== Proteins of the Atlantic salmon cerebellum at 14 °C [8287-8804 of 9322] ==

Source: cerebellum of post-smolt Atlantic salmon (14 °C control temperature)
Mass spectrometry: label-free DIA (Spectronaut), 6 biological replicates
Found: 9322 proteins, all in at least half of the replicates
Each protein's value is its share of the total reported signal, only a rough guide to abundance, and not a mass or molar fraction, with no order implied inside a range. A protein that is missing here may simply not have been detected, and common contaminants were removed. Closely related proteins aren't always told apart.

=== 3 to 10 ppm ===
acad11 – Acyl-CoA dehydrogenase family member 11 isoform X1
acss3 – propionate--CoA ligase
actr6 – Actin-related protein 6
adcyap1r1 – Pituitary adenylate cyclase-activating polypeptide type I receptor isoform X1
adgrl2 – Adhesion G protein-coupled receptor L2 isoform X1
AIF1 – Allograft inflammatory factor 1
ALKB7 – Alkylated DNA repair protein alkB homolog 7
alkbh6 – Alpha-ketoglutarate-dependent dioxygenase alkB homolog 6 isoform X1
ankra2 – Ankyrin repeat family A protein 2
arfrp1 – ADP-ribosylation factor-related protein 1
arhgap17 – Rho GTPase-activating protein 17 isoform X1
arid1b – AT-rich interactive domain-containing protein 1B isoform X1
AUP1 – Ancient ubiquitous protein 1
bbs2 – Bardet-Biedl syndrome 2 protein homolog
bphl – Valacyclovir hydrolase isoform X1
brpf1 – Peregrin isoform X1
caap1 – Caspase activity and apoptosis inhibitor 1 isoform X1
CC104 – Cilia- and flagella-associated protein 36
CETN1 – Centrin-1
CLPT1 – Cleft lip and palate transmembrane protein 1
cntfr – Ciliary neurotrophic factor receptor subunit alpha
cog4 – Conserved oligomeric Golgi complex subunit 4
cspg4 – Chondroitin sulfate proteoglycan 4
cssa04h5orf24 – UPF0461 protein C5orf24 homolog isoform X1
cssa14h5orf22 – UPF0489 protein C5orf22 homolog
DAPK3 – Death-associated protein kinase 3
dhrs7 – Dehydrogenase/reductase SDR family member 7
DJC17 – DnaJ homolog subfamily C member 17
dync2li1 – Cytoplasmic dynein 2 light intermediate chain 1
edil3 – EGF-like repeat and discoidin I-like domain-containing protein 3 isoform X1
entpd1 – Ectonucleoside triphosphate diphosphohydrolase 1
exosc10 – Exosome component 10 isoform X1
f262 – 6-phosphofructo-2-kinase/fructose-2, 6-biphosphatase 2 isoform X1
fam129a – Protein Niban
GCF – GC-rich sequence DNA-binding factor
golga5 – Golgin subfamily A member 5
gtpbp10 – GTP-binding protein 10
idua – Alpha-L-iduronidase isoform X1
ints10 – Integrator complex subunit 10
ints2 – Integrator complex subunit 2
ksr2 – non-specific serine/threonine protein kinase
lactb2 – Endoribonuclease LACTB2
larp7 – La-related protein 7
LAS1L – LAS1-like
LASS2 – LAG1 homolog, ceramide synthase 2
LG3BP – Galectin-3-binding protein
LICH – Lipase
lig3 – DNA ligase
LIMS1 – LIM domain-containing protein
LOC100136587 – Mx3 protein
LOC100194644 – Phosphoglycerate mutase
LOC100195964 – Transducin beta-like protein 3
LOC100380704 – Lymphocyte antigen 75
LOC100380711 – Heat shock 70 kDa protein 14
LOC106560364 – Phosphatase and actin regulator
LOC106560365 – Desmoplakin-like isoform X1
LOC106560516 – Exocyst complex component
LOC106560529 – Phosphatidylinositol 3-kinase regulatory subunit gamma-like
LOC106560570 – Anoctamin
LOC106560668 – Krueppel-like factor 8
LOC106560906 – E3 ubiquitin-protein ligase
LOC106560960 – Kelch-like protein 25 isoform X1
LOC106561161 – Nucleoporin NUP42
LOC106561388 – Tyrosine-protein kinase SgK223-like
LOC106561567 – Eukaryotic translation initiation factor 4 gamma 2-like
LOC106561887 – Protein FAM184A-like isoform X1
LOC106561903 – Transporter
LOC106562166 – Leucine zipper protein 1-like
LOC106562374 – BTB/POZ domain-containing protein kctd15 isoform X1
LOC106562416 – 72 kDa type IV collagenase-like
LOC106562647 – Alpha/beta hydrolase domain-containing protein 17C
LOC106562962 – Collagen alpha-1(V) chain-like isoform X1
LOC106563031 – Ceramide transfer protein
LOC106563142 – Small glutamine-rich tetratricopeptide repeat-containing protein beta-like isoform X1
LOC106563185 – Oxysterol-binding protein
LOC106563530 – Anoctamin
LOC106563574 – APC membrane recruitment protein 2-like
LOC106563797 – Serine/threonine-protein kinase TAO1-like isoform X1
LOC106564162 – Myosin heavy chain, fast skeletal muscle-like isoform X2
LOC106564511 – non-specific serine/threonine protein kinase
LOC106564743 – Transcription factor Sp2-like isoform X1
LOC106564747 – WAS/WASL-interacting protein family member 2-like
LOC106564786 – Atlastin-2-like isoform X1
LOC106564896 – E3 ubiquitin/ISG15 ligase TRIM25-like isoform X1
LOC106564956 – Keratin, type I cytoskeletal 18-A-like
LOC106565028 – Ras-related protein Rab-36-like isoform X1
LOC106565280 – E3 ubiquitin-protein ligase
LOC106565371 – CUGBP Elav-like family member 4 isoform X1
LOC106565453 – LIM domain and actin-binding protein 1-like isoform X1
LOC106565712 – Prothymosin alpha-like isoform X1
LOC106565740 – G-protein-signaling modulator 1-like isoform X1
LOC106565746 – PRA1 family protein
LOC106565775 – Activity-dependent neuroprotector homeobox protein-like
LOC106565964 – Kazrin-like isoform X1
LOC106566000 – Voltage-dependent calcium channel subunit alpha-2/delta-2-like isoform X1
LOC106566187 – Translation machinery-associated protein 7
LOC106566219 – Complement C1q-like protein 2
LOC106566301 – Arginine-glutamic acid dipeptide repeats protein-like
LOC106566460 – Ubiquitin carboxyl-terminal hydrolase 19-like isoform X1
LOC106566538 – Cyclin-dependent kinase 16-like
LOC106566859 – receptor protein-tyrosine kinase
LOC106566890 – Plexin-A1-like isoform X1
LOC106567080 – Tetraspanin-31-like
LOC106567217 – Nucleolar protein 4-like
LOC106567549 – Protein EMSY-like isoform X1
LOC106567693 – Nuclear envelope pore membrane protein POM 121-like isoform X1
LOC106567888 – Protein POF1B-like isoform X1
LOC106567978 – Cytospin-B-like isoform X1
LOC106568281 – Phosphatidylinositol 4-kinase alpha-like
LOC106568293 – CAP-Gly domain-containing linker protein 1-like isoform X1
LOC106568312 – Membrane-associated phosphatidylinositol transfer protein 2-like
LOC106568434 – Tyrosine-protein kinase SgK223-like
LOC106568727 – 3-keto-steroid reductase-like isoform X1
LOC106568854 – PERQ amino acid-rich with GYF domain-containing protein 2-like isoform X1
LOC106568947 – Phosphodiesterase
LOC106569121 – RB1-inducible coiled-coil protein 1-like isoform X1
LOC106569167 – Solute carrier family 22 member 23-like
LOC106569186 – Laminin subunit alpha-3-like isoform X1
LOC106569298 – Disabled homolog 1-like isoform X1
LOC106569317 – RING-type E3 ubiquitin transferase
LOC106569516 – Alpha/beta hydrolase domain-containing protein 17A-like
LOC106569522 – Splicing factor Cactin
LOC106569596 – NAD(+) kinase
LOC106569657 – Acyl-coenzyme A synthetase ACSM3, mitochondrial-like isoform X1
LOC106569978 – [tau protein] kinase
LOC106570001 – Voltage-dependent calcium channel gamma-4 subunit-like
LOC106570066 – dimethylargininase
LOC106570428 – Protein HGH1 homolog
LOC106570619 – Calcium-binding mitochondrial carrier protein SCaMC-2 isoform X1
LOC106570657 – E3 ubiquitin-protein ligase PPP1R11
LOC106570821 – Tight junction protein ZO-2-like
LOC106570898 – BMP-2-inducible protein kinase-like isoform X1
LOC106571069 – Regulator of G-protein signaling 6-like
LOC106571475 – Centrosomal protein of 170 kDa protein B-like isoform X1
LOC106571660 – Bifunctional lysine-specific demethylase and histidyl-hydroxylase
LOC106571990 – Leucine-rich repeat-containing protein 47-like
LOC106572068 – Plexin A3 isoform X1
LOC106572109 – Activity-dependent neuroprotector homeobox protein-like
LOC106572110 – Partitioning defective 6 homolog beta-like
LOC106572589 – Phosphatidylinositol 5-phosphate 4-kinase type-2 gamma-like
LOC106573036 – Tyrosine-protein phosphatase non-receptor type 9-like
LOC106573286 – mitogen-activated protein kinase
LOC106573518 – Maestro heat-like repeat-containing protein family member 1
LOC106573548 – Ras-related protein Rab-8A-like
LOC106573628 – Tyrosine-protein kinase receptor
LOC106573694 – Cirhin-like isoform X1
LOC106573819 – KH homology domain-containing protein 4
LOC106573866 – Large subunit GTPase 1 homolog
LOC106573897 – Phosphodiesterase
LOC106573918 – Interferon-induced protein 44-like isoform X1
LOC106574096 – Lipoma-preferred partner homolog
LOC106574142 – Actin-like protein 6A
LOC106574151 – PDZ domain-containing protein GIPC3-like isoform X1
LOC106574516 – Zinc finger protein 585A-like
LOC106574526 – Alpha-1,3/1,6-mannosyltransferase ALG2
LOC106574915 – GPALPP motifs-containing protein 1
LOC106574954 – Histone-lysine N-methyltransferase SETDB1-B-like
LOC106575178 – Cytochrome P450 20A1-like isoform X1
LOC106575260 – Nibrin
LOC106575325 – Mitogen-activated protein kinase kinase kinase kinase 4-like isoform X14
LOC106575705 – Probable 8-oxo-dGTP diphosphatase NUDT15
LOC106575778 – glycerol kinase
LOC106576166 – Importin-8-like isoform X1
LOC106576237 – Serine/threonine-protein phosphatase 6 regulatory subunit 2-like isoform X1
LOC106576653 – Glutamate receptor-interacting protein 1-like
LOC106576929 – Voltage-dependent calcium channel gamma-4 subunit-like
LOC106577007 – Multiple inositol polyphosphate phosphatase 1
LOC106577319 – Testican-2-like
LOC106577493 – VPS10 domain-containing receptor SorCS2-like isoform X1
LOC106577941 – TOX high mobility group box family member 4-A-like isoform X1
LOC106578075 – Docking protein 1b
LOC106578298 – Conserved oligomeric Golgi complex subunit 7
LOC106578421 – Death-associated protein 1-like
LOC106578707 – Plexin domain-containing protein 2-like isoform X1
LOC106578987 – Wings apart-like protein homolog
LOC106579054 – activating signal cointegrator 1 complex subunit 3-like
LOC106579103 – Supervillin-like isoform X1
LOC106579118 – Plexin domain-containing protein 1-like isoform X1
LOC106579292 – Acyl-CoA synthetase family member 2, mitochondrial-like isoform X1
LOC106579324 – Vesicle-fusing ATPase
LOC106579509 – Wiskott-Aldrich syndrome protein family member
LOC106579751 – procollagen-lysine 5-dioxygenase
LOC106579834 – Phytanoyl-CoA hydroxylase-interacting protein-like
LOC106580148 – Protein FAM172A-like isoform X1
LOC106580174 – Synaptotagmin-11-like
LOC106580205 – Transcriptional repressor p66-beta-like isoform X1
LOC106580466 – tRNA (uracil(54)-C(5))-methyltransferase
LOC106580659 – Ras-related protein Rab-11A-like
LOC106580720 – Leucine-rich repeat and fibronectin type III domain-containing protein 1-like protein
LOC106580779 – Tapasin-related protein-like
LOC106580790 – Inositol polyphosphate 5-phosphatase K-like isoform X1
LOC106580798 – ARF GTPase-activating protein GIT1-like isoform X1
LOC106580942 – Schwannomin-interacting protein 1 isoform X1
LOC106580976 – Serine/threonine-protein kinase DCLK1-like isoform X1
LOC106581003 – Tripartite motif-containing protein 3-like isoform X1
LOC106581036 – Carboxypeptidase D-like isoform X1
LOC106581119 – Non-histone chromosomal protein HMG-14-like
LOC106581247 – Unconventional myosin-XVIIIa-like isoform X1
LOC106581302 – Chloride channel protein 2-like
LOC106581519 – Small G protein signaling modulator 2-like
LOC106581560 – Fibronectin type-III domain-containing protein 3A-like
LOC106581675 – Collagen alpha-1(XVIII) chain-like isoform X2
LOC106581900 – Phosphodiesterase
LOC106581903 – Homeobox protein PKNOX1-like isoform X1
LOC106581951 – Mediator of RNA polymerase II transcription subunit 14
LOC106582065 – Zinc finger MYM-type protein 2-like isoform X1
LOC106582144 – Amyloid-beta A4 protein
LOC106582299 – Unconventional myosin-Ib-like isoform X1
LOC106582316 – Serine/threonine-protein phosphatase 6 regulatory ankyrin repeat subunit B-like isoform X1
LOC106582345 – RNA helicase
LOC106582906 – Protein kinase C-binding protein 1-like isoform X1
LOC106582976 – DNA helicase
LOC106583145 – Collagen alpha-1(VII) chain-like
LOC106583496 – Prosaposin receptor GPR37L1-like
LOC106583586 – Plexin-A1-like isoform X1
LOC106583647 – Ral GTPase-activating protein subunit beta-like isoform X1
LOC106583648 – Potassium voltage-gated channel subfamily KQT member 2-like isoform X1
LOC106584104 – Protein furry homolog-like isoform X1
LOC106584179 – Protein SZT2-like isoform X1
LOC106584306 – Neuroligin-1-like isoform X1
LOC106584316 – Sulfhydryl oxidase
LOC106584374 – Long-chain-fatty-acid--CoA ligase ACSBG2-like isoform X1
LOC106584746 – Aromatase isoform X1
LOC106584971 – Sesquipedalian
LOC106585006 – Transforming acidic coiled-coil-containing protein 1-like isoform X1
LOC106585368 – RING finger and CHY zinc finger domain-containing protein 1-like isoform X1
LOC106585471 – Anaphase-promoting complex subunit 7-like
LOC106585518 – Coiled-coil domain-containing protein 92-like
LOC106585671 – ARF GTPase-activating protein GIT2-like isoform X1
LOC106586062 – Collagen alpha-1(XVIII) chain-like isoform X1
LOC106586132 – Phosphoinositide phospholipase C
LOC106586160 – Myosin light chain kinase, smooth muscle-like isoform X1
LOC106586375 – Serine/threonine-protein phosphatase 6 regulatory ankyrin repeat subunit B-like isoform X1
LOC106586391 – Integrin beta
LOC106586666 – Collagen alpha-1(IV) chain-like
LOC106587248 – U3 small nucleolar ribonucleoprotein protein MPP10
LOC106587418 – Protein FAM65A-like isoform X1
LOC106587419 – Prolyl 3-hydroxylase OGFOD1
LOC106587802 – Fibrillin-2-like
LOC106587861 – Uveal autoantigen with coiled-coil domains and ankyrin repeats protein-like
LOC106587868 – Mortality factor 4-like protein 1 isoform X1
LOC106588123 – 60S ribosome subunit biogenesis protein NIP7 homolog
LOC106588219 – Protein PRRC2A-like isoform X1
LOC106588593 – protein-serine/threonine phosphatase
LOC106588600 – Regulator of G-protein signaling 6-like isoform X1
LOC106588705 – Uncharacterized protein LOC106588705
LOC106588772 – Wiskott-Aldrich syndrome protein family member
LOC106588779 – Trafficking kinesin-binding protein 1-like
LOC106588804 – SWI/SNF complex subunit SMARCC1-like
LOC106589071 – Myosin-11-like isoform X1
LOC106589538 – Trinucleotide repeat-containing gene 6B protein-like isoform X1
LOC106589808 – Leucine-rich repeat-containing protein 1-like
LOC106589926 – Choline O-acetyltransferase-like
LOC106590164 – Arf-GAP with SH3 domain, ANK repeat and PH domain-containing protein 1-like isoform X1
LOC106590280 – Solute carrier family 12 member 7-like isoform X1
LOC106590482 – non-specific protein-tyrosine kinase
LOC106590526 – WD repeat domain-containing protein 83-like
LOC106590669 – Retinol dehydrogenase 10-A-like
LOC106591132 – Poly(U)-binding-splicing factor PUF60-like
LOC106591225 – 2-aminoethanethiol dioxygenase-like
LOC106591640 – 28S ribosomal protein S29, mitochondrial-like
LOC106591718 – StAR-related lipid transfer protein 13-like
LOC106592011 – Receptor-type tyrosine-protein phosphatase O-like
LOC106592202 – Early growth response protein 2b-like
LOC106592246 – Acyl-coenzyme A thioesterase THEM4-like isoform X1
LOC106592313 – NACHT, LRR and PYD domains-containing protein 12-like isoform X1
LOC106593169 – Neuroblastoma-amplified sequence-like
LOC106593359 – Leucine-rich repeat-containing protein 4C-like
LOC106593465 – Caskin-1-like
LOC106593802 – Epidermal growth factor receptor kinase substrate 8-like
LOC106593808 – Neuroblastoma-amplified sequence-like
LOC106594142 – Regulator of G-protein signaling 12-like
LOC106594412 – F-box only protein 7-like
LOC106595750 – Beta-1-syntrophin-like
LOC106595884 – WD repeat and FYVE domain-containing protein 3-like
LOC106599065 – Butyrophilin subfamily 2 member A2-like
LOC106599097 – Latrophilin-3-like
LOC106599357 – E3 ubiquitin-protein ligase RNF31-like isoform X1
LOC106599606 – Transmembrane protein 53-like
LOC106599730 – Sister chromatid cohesion protein PDS5 homolog A-like
LOC106600087 – Rap guanine nucleotide exchange factor 4-like isoform X1
LOC106600207 – Caspase-8-like
LOC106600236 – Cadherin-24 isoform X1
LOC106600544 – Uncharacterized protein isoform X1
LOC106600720 – Glycerophosphodiester phosphodiesterase domain-containing protein 3-like
LOC106600909 – Procollagen galactosyltransferase 1-like
LOC106600942 – Alpha-actinin-1-like isoform X3
LOC106600978 – REST corepressor 1-like
LOC106601040 – Cytolysin Src-1-like isoform X2
LOC106601095 – Insulin-like growth factor-binding protein complex acid labile subunit
LOC106601134 – CTAGE family member 5-like isoform X1
LOC106601881 – heme oxygenase (biliverdin-producing)
LOC106602108 – Latrophilin-3-like
LOC106602365 – Lipopolysaccharide-responsive and beige-like anchor protein
LOC106602680 – Ankyrin repeat domain-containing protein 49-like
LOC106602908 – Stromal cell-derived factor 2-like
LOC106602915 – non-specific serine/threonine protein kinase
LOC106603315 – Myotubularin-related protein 8-like isoform X1
LOC106603321 – Teneurin-1-like isoform X1
LOC106603551 – Ubiquitin carboxyl-terminal hydrolase 25-like isoform X1
LOC106603674 – Junctional adhesion molecule C-like
LOC106603934 – Calcium/calmodulin-dependent protein kinase kinase 1-like isoform X1
LOC106604190 – Proton-coupled amino acid transporter 1-like
LOC106604458 – Cytochrome c oxidase assembly protein COX15 homolog
LOC106604501 – Ribonuclease-like 3
LOC106604750 – Ensconsin-like isoform X1
LOC106604839 – guanylate cyclase
LOC106605019 – Cysteine sulfinic acid decarboxylase-like
LOC106605061 – Plectin-like
LOC106605321 – Hyaluronan and proteoglycan link protein 2-like
LOC106605334 – guanylate cyclase
LOC106606117 – GMP reductase
LOC106606301 – Protein HID1-like
LOC106606547 – SUN domain-containing protein 1-like isoform X1
LOC106606665 – Parvalbumin
LOC106606791 – Zinc finger SWIM domain-containing protein 8-like isoform X1
LOC106606899 – TBC1 domain family member 10B-like
LOC106607024 – protein kinase C
LOC106607206 – Hemicentin-1-like isoform X1
LOC106607281 – ATP-citrate synthase
LOC106607413 – Junction plakoglobin-like
LOC106607498 – Protein CASC3
LOC106607680 – Bifunctional protein GlmU-like
LOC106607699 – 5'-nucleotidase
LOC106607869 – Trichohyalin-like
LOC106608140 – MAM domain-containing glycosylphosphatidylinositol anchor protein 2-like isoform X1
LOC106608146 – Kelch repeat and BTB domain-containing protein 11-like
LOC106608184 – 3'(2'),5'-bisphosphate nucleotidase 1-like
LOC106608197 – Bifunctional lysine-specific demethylase and histidyl-hydroxylase
LOC106608364 – Neuroblastoma-amplified sequence-like
LOC106608688 – Neurexin-1-like isoform X1
LOC106608720 – Protein MB21D2-like
LOC106608771 – Cornifelin homolog B-like
LOC106608836 – Mitochondrial inner membrane protein OXA1L-like
LOC106608894 – RNA-binding protein 4B-like isoform X1
LOC106608975 – NACHT, LRR and PYD domains-containing protein 1-like isoform X1
LOC106608992 – Purine nucleoside phosphorylase
LOC106609404 – Golgin subfamily B member 1-like isoform X1
LOC106609498 – Pleiotrophin-like
LOC106610003 – Long-chain-fatty-acid--CoA ligase
LOC106610138 – Ena/VASP-like protein isoform X1
LOC106610255 – Coronin
LOC106610810 – Polyadenylate-binding protein
LOC106610839 – Ryanodine receptor 3-like isoform X1
LOC106611026 – Calcium permeable stress-gated cation channel 1-like isoform X1
LOC106611125 – Apolipoprotein B-100-like
LOC106611227 – Proteasome activator complex subunit 4A-like
LOC106611248 – Mitogen-activated protein kinase kinase kinase 4-like isoform X1
LOC106611275 – Ras and Rab interactor 3-like isoform X1
LOC106611276 – Spectrin beta chain
LOC106611555 – Rap guanine nucleotide exchange factor 2-like isoform X1
LOC106611581 – Teneurin-3-like isoform X1
LOC106611932 – Receptor expression-enhancing protein
LOC106611934 – Lysine-specific demethylase
LOC106611992 – Fragile X mental retardation protein 1 homolog A-like isoform X1
LOC106612212 – BTB/POZ domain-containing protein KCTD12-like
LOC106612307 – Uncharacterized protein LOC106612307 isoform X1
LOC106612410 – choline-phosphate cytidylyltransferase
LOC106612480 – hydroxymethylbilane synthase
LOC106612673 – Tubulin-specific chaperone cofactor E-like protein
LOC106612883 – Calpain-5-like isoform X1
LOC106613071 – Glycerophosphodiester phosphodiesterase domain-containing protein 5-like isoform X1
LOC106613191 – Roundabout homolog 2-like isoform X1
LOC106613472 – Ankyrin repeat domain-containing protein 24-like
LOC106613492 – 26S proteasome non-ATPase regulatory subunit 1
LOC106613576 – Polypyrimidine tract-binding protein 1
LOC106613701 – Amino acid transporter
LOC106613885 – methylcrotonoyl-CoA carboxylase
LOC106613959 – Glycosaminoglycan xylosylkinase isoform X1
LTMD1 – LETM1 domain-containing protein 1
map3k5 – mitogen-activated protein kinase kinase kinase
MK67I – MKI67 FHA domain-interacting nucleolar phosphoprotein-like
MOL2A – MOB kinase activator 3A-like
mrm1 – rRNA methyltransferase 1, mitochondrial
mrpl3 – 39S ribosomal protein L3, mitochondrial
nat10 – RNA cytidine acetyltransferase
ndc1 – Nucleoporin NDC1
ndufa8 – NADH dehydrogenase [ubiquinone] 1 alpha subcomplex subunit 8
ndufaf1 – Complex I intermediate-associated protein 30, mitochondrial
nos1 – Nitric oxide synthase
nsmaf – Protein FAN
olfml3 – Olfactomedin-like protein 3
PIR – Pirin
pitpnm2 – Membrane-associated phosphatidylinositol transfer protein 2 isoform X1
PLCG – 1-acyl-sn-glycerol-3-phosphate acyltransferase eta
plekha1 – Pleckstrin homology domain-containing family A member 1 isoform X1
PNBA – Carboxylic ester hydrolase
ppig – Peptidyl-prolyl cis-trans isomerase G
ppp1r13b – Apoptosis-stimulating of p53 protein 1 isoform X1
ppp4r4 – Serine/threonine-protein phosphatase 4 regulatory subunit 4 isoform X1
prkdc – DNA-dependent protein kinase catalytic subunit
prr12 – Proline-rich protein 12
psmb9-a – Proteasome subunit beta type-9
ptpn2 – Tyrosine-protein phosphatase non-receptor type
qsox2 – Sulfhydryl oxidase
rapgef1 – Rap guanine nucleotide exchange factor 1 isoform X1
RIOK3 – Serine/threonine-protein kinase RIO3
rnf123 – E3 ubiquitin-protein ligase RNF123
robo1 – Roundabout homolog 1
rpap1 – RNA polymerase II-associated protein 1
S25BP – Biogenesis of lysosome-related organelles complex 1 subunit 7
S7A6O – Probable RNA polymerase II nuclear localization protein SLC7A6OS
SAKS1 – SAPK substrate protein 1
SC61A – Transport protein Sec61 subunit alpha
sdr16c5 – Epidermal retinol dehydrogenase 2
SELS – Selenoprotein S
sh2b1 – SH2B adapter protein 1 isoform X3
sh3k1 – SH3 domain-containing kinase-binding protein 1 isoform X1
slc4a1ap – Kanadaptin
smchd1 – Structural maintenance of chromosomes flexible hinge domain-containing protein 1 isoform X1
snx8 – Sorting nexin-8 isoform X1
spg20 – Spartin isoform X1
st8sia4 – CMP-N-acetylneuraminate-poly-alpha-2, 8-sialyltransferase
STK16 – Serine/threonine-protein kinase 16
ston2 – Stonin-2 isoform X1
tbc1d19 – TBC1 domain family member 19
TGM1 – Protein-glutamine gamma-glutamyltransferase K
tjap1 – Tight junction-associated protein 1 isoform X1
tm7sf2 – Delta(14)-sterol reductase
tmem175 – Endosomal/lysosomal proton channel TMEM175
tpgs1 – Tubulin polyglutamylase complex subunit 1
ttll12 – Tubulin--tyrosine ligase-like protein 12 isoform X1
ucn – Urocortin
urm1 – Ubiquitin-related modifier 1
VAMP3 – Vesicle-associated membrane protein 3
vstm2b – V-set and transmembrane domain-containing protein 2B
xrcc4 – DNA repair protein XRCC4 isoform X1
zic5 – Zinc finger protein ZIC 5

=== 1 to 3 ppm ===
adck2 – Uncharacterized aarF domain-containing protein kinase 2
CJ125 – FucU homolog
clcn6 – Chloride channel protein
cog2 – Conserved oligomeric Golgi complex subunit 2
dmap1 – DNA methyltransferase 1-associated protein 1 isoform X1
fam63b – Ubiquitin carboxyl-terminal hydrolase
fkbp7 – peptidylprolyl isomerase
gemin6 – Gem-associated protein 6 isoform X1
homer1 – Homer protein homolog 1 isoform X1
LOC106560231 – Ubiquitin carboxyl-terminal hydrolase 24-like isoform X1
LOC106560275 – Exocyst complex component 1-like isoform X1
LOC106560854 – RING finger and SPRY domain-containing protein 1-like
LOC106562499 – Spermatogenesis-associated protein 5-like protein 1
LOC106562741 – Golgin subfamily B member 1-like
LOC106563375 – Neuroligin-2-like isoform X1
LOC106564111 – Phosphodiesterase
LOC106565531 – 5'-AMP-activated protein kinase subunit gamma-1-like isoform X1
LOC106566180 – Collagen alpha-1(II) chain-like
LOC106566275 – RING-type E3 ubiquitin transferase
LOC106566812 – Rho guanine nucleotide exchange factor 10-like protein isoform X1
LOC106567287 – Metabotropic glutamate receptor 4-like
LOC106568272 – Tricarboxylate transport protein, mitochondrial
LOC106568768 – Ras-related protein Rab-6B-like
LOC106568970 – GTPase-activating Rap/Ran-GAP domain-like protein 3
LOC106569967 – Zinc finger protein 384-like isoform X1
LOC106571190 – Tau-tubulin kinase 2-like isoform X1
LOC106571351 – Syntaxin-7-like
LOC106572101 – Laminin subunit beta-2-like isoform X1
LOC106573051 – Coiled-coil domain-containing protein 136-like isoform X1
LOC106573309 – Inositol 1,4,5-trisphosphate receptor
LOC106574707 – Folate transporter 1-like
LOC106575479 – Probable cationic amino acid transporter
LOC106576176 – Protein SCO2 homolog, mitochondrial-like
LOC106576296 – FYVE, RhoGEF and PH domain-containing protein 6-like
LOC106577057 – DnaJ homolog subfamily C member 9-like
LOC106577543 – Transcription factor p65-like
LOC106578192 – Protein phosphatase methylesterase 1
LOC106580422 – Tricarboxylate transport protein, mitochondrial-like
LOC106580531 – U3 small nucleolar ribonucleoprotein protein IMP4-like isoform X1
LOC106580609 – Eukaryotic translation initiation factor 4 gamma 1-like
LOC106581028 – Arsenite methyltransferase
LOC106581250 – non-specific serine/threonine protein kinase
LOC106583176 – La-related protein 4-like isoform X1
LOC106583209 – Selenocysteine-specific elongation factor-like isoform X1
LOC106583460 – Twinfilin-2-like isoform X1
LOC106583551 – Eukaryotic translation initiation factor 4E transporter-like isoform X1
LOC106584023 – Low-density lipoprotein receptor-related protein 8-like isoform X1
LOC106586462 – Zinc finger protein 385B-like isoform X1
LOC106586904 – FTS and Hook-interacting protein homolog
LOC106590019 – WW domain-containing adapter protein with coiled-coil-like
LOC106590978 – Sorting nexin-9-like
LOC106591340 – Alpha- and gamma-adaptin-binding protein p34-like
LOC106591551 – Microfibril-associated glycoprotein 4-like
LOC106592024 – Ras GTPase-activating protein 3-like
LOC106592749 – Ensconsin-like
LOC106593769 – F-box only protein 7-like isoform X1
LOC106594784 – Structural maintenance of chromosomes protein 2-like
LOC106597751 – Multidrug resistance protein 1-like
LOC106597789 – Alpha-2-macroglobulin-like
LOC106600488 – Phosphatidylinositol-4,5-bisphosphate 4-phosphatase
LOC106600994 – Rho-related GTP-binding protein RhoN-like
LOC106602863 – ATP-binding cassette sub-family G member 4-like
LOC106603272 – Deoxyribonuclease TATDN3 isoform X1
LOC106603563 – Nuclear pore complex protein Nup98-Nup96
LOC106603571 – Pigment epithelium-derived factor-like
LOC106603919 – Ankyrin repeat and KH domain-containing protein 1-like isoform X1
LOC106604767 – Diacylglycerol kinase
LOC106605561 – Uncharacterized protein LOC106605561
LOC106609163 – Lymphoid-restricted membrane protein-like
LOC106609716 – Zinc finger protein 624-like
LOC106610491 – Uncharacterized protein isoform X3
LOC106611065 – RAS guanyl-releasing protein 1-like isoform X1
LOC106611173 – Ral GTPase-activating protein subunit alpha-1-like isoform X1
LOC106612083 – Integrator complex subunit 5-like
LOC106612630 – Leucine-rich repeat-containing protein 1-like isoform X1
LOC106613626 – Homer protein homolog 3-like isoform X1
MA6D1 – MAP6 domain-containing protein 1
MDA5 – RNA helicase
mettl16 – U6 small nuclear RNA (adenine-(43)-N(6))-methyltransferase
mrpl16 – 39S ribosomal protein L16, mitochondrial
NAT5 – N-acetyltransferase 5
nmd3 – 60S ribosomal export protein NMD3
nol9 – Polynucleotide 5'-hydroxyl-kinase NOL9 isoform X1
pgap1 – GPI inositol-deacylase
ppp4r3b – Serine/threonine-protein phosphatase 4 regulatory subunit 3B isoform X1
RABE2 – Rab GTPase-binding effector protein 2
RM27 – 39S ribosomal protein L27, mitochondrial-like
snx25 – Sorting nexin-25 isoform X1
tbc1d4 – TBC1 domain family member 4 isoform X1
znf326 – DBIRD complex subunit ZNF326